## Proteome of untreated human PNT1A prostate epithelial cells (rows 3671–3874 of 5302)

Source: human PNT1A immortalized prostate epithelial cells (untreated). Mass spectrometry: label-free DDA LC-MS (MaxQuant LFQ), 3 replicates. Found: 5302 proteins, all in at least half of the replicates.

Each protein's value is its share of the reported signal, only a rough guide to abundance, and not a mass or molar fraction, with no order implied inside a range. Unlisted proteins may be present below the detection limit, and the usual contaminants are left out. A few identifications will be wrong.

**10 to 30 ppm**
Gene,Protein name
ABT1,Activator of basal transcription 1
ADAM9,Disintegrin and metalloproteinase domain-containing protein 9
AMPD2,AMP deaminase 2
ANKRD28,Serine/threonine-protein phosphatase 6 regulatory ankyrin repeat subunit A
APOBEC3G,DNA dC->dU-editing enzyme APOBEC-3G
APOOL,MICOS complex subunit MIC27
ARFIP2,Arfaptin-2
ARHGAP29,Rho GTPase-activating protein 29
ASRGL1,Isoaspartyl peptidase/L-asparaginase
ATP2C1,Calcium-transporting ATPase type 2C member 1
ATXN3,Ataxin-3
AURKA,Aurora kinase A
BCS1L,Mitochondrial chaperone BCS1
BDH2,Dehydrogenase/reductase SDR family member 6
BRAT1,Integrator complex assembly factor BRAT1
C8orf33,UPF0488 protein C8orf33
CCDC9,Coiled-coil domain-containing protein 9
CDKN2C,Cyclin-dependent kinase 4 inhibitor C
CEBPB,CCAAT/enhancer-binding protein beta
CFAP298,Cilia- and flagella-associated protein 298
CHAF1A,Chromatin assembly factor 1 subunit A
CHMP7,Charged multivesicular body protein 7
CLCN7,H(+)/Cl(-) exchange transporter 7
COMMD3-BMI1,Polycomb complex protein BMI-1
COMMD4,COMM domain-containing protein 4
COPS7A,COP9 signalosome complex subunit 7a
COX20,"Cytochrome c oxidase assembly protein COX20, mitochondrial"
CTSC,Dipeptidyl peptidase 1
CYP27A1,"Sterol 26-hydroxylase, mitochondrial"
DAG1,Dystroglycan 1
DMXL2,DmX-like protein 2
DPY19L1,Protein C-mannosyl-transferase DPY19L1
DSCC1,Sister chromatid cohesion protein DCC1
DSN1,Kinetochore-associated protein DSN1 homolog
DUS2,tRNA-dihydrouridine(20) synthase [NAD(P)+]-like
EXOSC1,Exosome complex component CSL4
F11R,Junctional adhesion molecule A
FAM136A,Protein FAM136A
FANCD2,Fanconi anemia group D2 protein
FHOD1,FH1/FH2 domain-containing protein 1
FNBP4,Formin-binding protein 4
FOXRED1,FAD-dependent oxidoreductase domain-containing protein 1
GGCX,Vitamin K-dependent gamma-carboxylase
GIT2,ARF GTPase-activating protein GIT2
GNG10,Guanine nucleotide-binding protein G(I)/G(S)/G(O) subunit gamma-10
GNL2,Nucleolar GTP-binding protein 2
GPX1,Glutathione peroxidase 1
GRK2,Beta-adrenergic receptor kinase 1
HACD2,Very-long-chain (3R)-3-hydroxyacyl-CoA dehydratase 2
HOXA5,Homeobox protein Hox-A5
HSD17B11,Estradiol 17-beta-dehydrogenase 11
IMP4,U3 small nucleolar ribonucleoprotein protein IMP4
IRF3,Interferon regulatory factor 3
ITGB3,Integrin beta-3
KAT8,Histone acetyltransferase KAT8
LGALS8,Galectin-8
LGALSL,Galectin-related protein
LGMN,Legumain
LNPK,Endoplasmic reticulum junction formation protein lunapark
LRP1,Prolow-density lipoprotein receptor-related protein 1
LRRC1,Leucine-rich repeat-containing protein 1
LYRM4,LYR motif-containing protein 4
MAK16,Protein MAK16 homolog
MGLL,Monoglyceride lipase
MLLT1,Protein ENL
MMP14,Matrix metalloproteinase-14
MMTAG2,Multiple myeloma tumor-associated protein 2
MPHOSPH6,M-phase phosphoprotein 6
MPP1,55 kDa erythrocyte membrane protein
MRPL33,Large ribosomal subunit protein bL33m
MRPL40,Large ribosomal subunit protein mL40
MRPL57,Large ribosomal subunit protein mL63
MT-ND5,NADH-ubiquinone oxidoreductase chain 5
MYL6B,Myosin light chain 6B
MYO5A,Unconventional myosin-Va
MYO9A,Unconventional myosin-IXa
NDUFAF2,NADH dehydrogenase [ubiquinone] 1 alpha subcomplex assembly factor 2
NDUFAF3,NADH dehydrogenase [ubiquinone] 1 alpha subcomplex assembly factor 3
NDUFAF4,NADH dehydrogenase [ubiquinone] 1 alpha subcomplex assembly factor 4
NDUFS6,"NADH dehydrogenase [ubiquinone] iron-sulfur protein 6, mitochondrial"
NEU1,Sialidase-1
NGDN,Neuroguidin
NOL3,Nucleolar protein 3
NPC1,NPC intracellular cholesterol transporter 1
NQO2,Ribosyldihydronicotinamide dehydrogenase [quinone]
ORMDL1/ORMDL2,ORM1-like protein 1
PARD3,Partitioning defective 3 homolog
PAXBP1,PAX3- and PAX7-binding protein 1
PCCA,"Propionyl-CoA carboxylase alpha chain, mitochondrial"
PDK1,"[Pyruvate dehydrogenase (acetyl-transferring)] kinase isozyme 1, mitochondrial"
PEX3,Peroxisomal biogenesis factor 3
PIGU,GPI-anchor transamidase component PIGU
PLSCR1,Phospholipid scramblase 1
PNPLA6,Patatin-like phospholipase domain-containing protein 6
PRMT3,Protein arginine N-methyltransferase 3
PRPS2,Ribose-phosphate pyrophosphokinase 2
PTBP2,Polypyrimidine tract-binding protein 2
PTGES,Prostaglandin E synthase
RAB11FIP5,Rab11 family-interacting protein 5
RAB27B,Ras-related protein Rab-27B
RABEP2,Rab GTPase-binding effector protein 2
RABGEF1,Rab5 GDP/GTP exchange factor
RAMAC,RNA guanine-N7 methyltransferase activating subunit
REPIN1,DNA-binding protein REPIN1
REXO4,RNA exonuclease 4
RIGI,Antiviral innate immune response receptor RIG-I
RPS6KA4,Ribosomal protein S6 kinase alpha-4
SAFB2,Scaffold attachment factor B2
SCD,Stearoyl-CoA desaturase
SCML2,Sex comb on midleg-like protein 2
SEPTIN5,Septin-5
SHCBP1,SHC SH2 domain-binding protein 1
SLC12A9,Solute carrier family 12 member 9
SLC25A40,Mitochondrial glutathione transporter SLC25A40
SLC44A2,Choline transporter-like protein 2
SLMAP,Sarcolemmal membrane-associated protein
SMAD5/SMAD1,Mothers against decapentaplegic homolog 5
SMAP2,Stromal membrane-associated protein 2
SORL1,Sortilin-related receptor
SPATS2L,SPATS2-like protein
SPEN,Msx2-interacting protein
SPG11,Spatacsin
SPICE1,Spindle and centriole-associated protein 1
SRXN1,Sulfiredoxin-1
STXBP2,Syntaxin-binding protein 2
TAF5,Transcription initiation factor TFIID subunit 5
TAF9B,Transcription initiation factor TFIID subunit 9B
TASOR,Protein TASOR
TBC1D10A,TBC1 domain family member 10A
TBC1D13,TBC1 domain family member 13
TEAD1/TEAD4/TEAD3/…,Transcriptional enhancer factor TEF-1
TEX2,Testis-expressed protein 2
TIMM23/TIMM23B,Mitochondrial import inner membrane translocase subunit Tim23
TMEM87A,Transmembrane protein 87A
TNIP1,TNFAIP3-interacting protein 1
TPMT,Thiopurine S-methyltransferase
TRIM47,E3 ubiquitin-protein ligase TRIM47
TTC33,Tetratricopeptide repeat protein 33
TXNL4A,Thioredoxin-like protein 4A
UPF3B,Regulator of nonsense transcripts 3B
USP28,Ubiquitin carboxyl-terminal hydrolase 28
WARS2,"Tryptophan--tRNA ligase, mitochondrial"
WASF2,Actin-binding protein WASF2
WDR4,tRNA (guanine-N(7)-)-methyltransferase non-catalytic subunit WDR4
WDR62,WD repeat-containing protein 62
ZNF316,Zinc finger protein 316
ZWILCH,Protein zwilch homolog

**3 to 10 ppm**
Gene,Description
ABCB10,"ATP-binding cassette sub-family B member 10, mitochondrial"
ACBD5,Acyl-CoA-binding domain-containing protein 5
ANTXR1,Anthrax toxin receptor 1
ATP6V0A2,V-type proton ATPase 116 kDa subunit a 2
BABAM2,BRISC and BRCA1-A complex member 2
CASP2,Caspase-2
CCS,Copper chaperone for superoxide dismutase
CNOT7,CCR4-NOT transcription complex subunit 7
CNTNAP5,Contactin-associated protein-like 5
COL4A2,Collagen alpha-2(IV) chain
COMMD2,COMM domain-containing protein 2
CTPS2,CTP synthase 2
CWC15,Spliceosome-associated protein CWC15 homolog
DHRS1,Dehydrogenase/reductase SDR family member 1
EMC8,ER membrane protein complex subunit 8
GPALPP1,GPALPP motifs-containing protein 1
HMMR,Hyaluronan mediated motility receptor
HTT,Huntingtin
INTS10,Integrator complex subunit 10
INTS2,Integrator complex subunit 2
ISCA2,"Iron-sulfur cluster assembly 2 homolog, mitochondrial"
ITGA2,Integrin alpha-2
KIAA2013,Uncharacterized protein KIAA2013
KIRREL1,Kin of IRRE-like protein 1
LLGL2,LLGL scribble cell polarity complex component 2
MED25,Mediator of RNA polymerase II transcription subunit 25
NT5DC2,5'-nucleotidase domain-containing protein 2
NT5DC3,5'-nucleotidase domain-containing protein 3
NUDT15,Nucleotide triphosphate diphosphatase NUDT15
NVL,Nuclear valosin-containing protein-like
PACS1,Phosphofurin acidic cluster sorting protein 1
PCYOX1L,Prenylcysteine oxidase 1-like
PDPK1/PDPK2P,3-phosphoinositide-dependent protein kinase 1
POLR2J/POLR2J3/POLR2J2,DNA-directed RNA polymerase II subunit RPB11-a
POLR3A,DNA-directed RNA polymerase III subunit RPC1
PROCR,Endothelial protein C receptor
PTPN6,Tyrosine-protein phosphatase non-receptor type 6
PXMP2,Peroxisomal membrane protein 2
PXMP4,Peroxisomal membrane protein 4
RALGAPA1,Ral GTPase-activating protein subunit alpha-1
RC3H2,Roquin-2
REL,Proto-oncogene c-Rel
RFT1,Man(5)GlcNAc(2)-PP-dolichol translocation protein RFT1
RIOX1,Ribosomal oxygenase 1
RSRC2,Arginine/serine-rich coiled-coil protein 2
SEPTIN6,Septin-6
STX8,Syntaxin-8
SZRD1,SUZ RNA-binding domain-containing
TBC1D23,TBC1 domain family member 23
TBP/TBPL2,TATA-box-binding protein
TMEM201,Transmembrane protein 201
TMEM41A,Transmembrane protein 41A
TSC2,Tuberin
UBE2E2,Ubiquitin-conjugating enzyme E2 E2
UBE2R2,Ubiquitin-conjugating enzyme E2 R2
ZNF629,Zinc finger protein 629
ZNF830,Zinc finger protein 830